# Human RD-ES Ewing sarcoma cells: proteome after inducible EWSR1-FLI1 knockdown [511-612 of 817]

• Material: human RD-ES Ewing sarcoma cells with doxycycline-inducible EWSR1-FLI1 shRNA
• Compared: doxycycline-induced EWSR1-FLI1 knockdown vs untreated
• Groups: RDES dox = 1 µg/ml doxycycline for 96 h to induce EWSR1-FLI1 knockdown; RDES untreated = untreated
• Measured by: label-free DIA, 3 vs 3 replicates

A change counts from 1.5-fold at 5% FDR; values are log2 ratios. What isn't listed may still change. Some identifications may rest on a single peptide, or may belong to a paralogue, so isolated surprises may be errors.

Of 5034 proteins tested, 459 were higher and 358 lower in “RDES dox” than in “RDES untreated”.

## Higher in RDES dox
gene_name	log2_ratio	consistent_replicates
LMAN2	+0.8	3/3
ZNF579	+0.8	3/3
EPN1	+0.8	3/3
DYNLL2	+0.8	3/3
DOP1B	+0.8	3/3
ETFB	+0.8	3/3
PRAF2	+0.8	3/3
LMO7	+0.8	3/3
NHERF1	+0.8	3/3
FN1	+0.8	3/3
ITGA5	+0.8	3/3
PACS1	+0.8	3/3
ELOVL1	+0.8	3/3
ZC3H3	+0.8	3/3
HSP90AA5P	+0.8	3/3
GAP43	+0.8	3/3
REEP5	+0.8	3/3
RILPL1	+0.8	3/3
PON2	+0.8	3/3
HIBADH	+0.8	3/3
MPEG1	+0.8	3/3
EMILIN2	+0.8	3/3
PLSCR1	+0.8	3/3
LPIN1	+0.8	3/3
ARRB1	+0.8	3/3
RAC2	+0.8	3/3
NFS1	+0.8	3/3
ARF5	+0.8	3/3
BACC1	+0.8	3/3
YPEL5	+0.8	3/3
CNN3	+0.8	3/3
DNAJC5	+0.8	3/3
GCLM	+0.8	3/3
RNF14	+0.8	3/3
SLC2A1	+0.8	3/3
DPCD	+0.8	3/3
NUMBL	+0.8	3/3
CCN2	+0.8	3/3
NIBAN1	+0.8	3/3
SFRP2	+0.8	3/3
PLXDC1	+0.7	3/3
ABR	+0.7	3/3
HEATR6	+0.7	3/3
VCL	+0.7	3/3
RASA1	+0.7	3/3
KCNA10	+0.7	3/3
CD276	+0.7	3/3
MCRS1	+0.7	3/3
SPARC	+0.7	3/3
SUPT6H	+0.7	3/3
ADAM9	+0.7	3/3

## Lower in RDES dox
gene	log2_ratio	consistent_replicates
NAA40	-0.7	3/3
NUP188	-0.7	3/3
MADD	-0.7	3/3
MT-ND2	-0.7	3/3
UFD1	-0.7	3/3
STAMBP	-0.7	3/3
MRPS18A	-0.7	3/3
SLC7A6	-0.7	3/3
TBPL1	-0.7	3/3
NACA2	-0.7	3/3
DDX39B	-0.7	3/3
PTDSS2	-0.7	3/3
PRPF31	-0.7	3/3
EML4	-0.7	3/3
ORC4	-0.7	3/3
HMBS	-0.7	3/3
SLC1A5	-0.7	3/3
VPS41	-0.7	3/3
CFDP1	-0.7	3/3
TRIP13	-0.7	3/3
UTP14A	-0.7	3/3
CSNK2A1	-0.7	3/3
POLR1E	-0.7	3/3
TP53	-0.7	3/3
PPID	-0.7	3/3
EFNB1	-0.7	3/3
PSME3	-0.7	3/3
KDM1A	-0.7	3/3
PCBD2	-0.7	3/3
HMCES	-0.7	3/3
ABCF2	-0.7	3/3
RANBP9	-0.7	3/3
METTL5	-0.7	3/3
NMRAL1	-0.7	3/3
SLC12A4	-0.7	3/3
FKBP4	-0.7	3/3
GFPT1	-0.7	3/3
LTV1	-0.7	3/3
DDX49	-0.7	3/3
PCBP1	-0.7	3/3
PAK1IP1	-0.7	3/3
ARMC6	-0.6	3/3
ZNF706	-0.6	3/3
KPNA2	-0.6	3/3
CLCC1	-0.6	3/3
WAC	-0.6	3/3
EIF2D	-0.6	3/3
PMS1	-0.6	3/3
CHORDC1	-0.6	3/3
SURF2	-0.6	3/3
CDK7	-0.6	3/3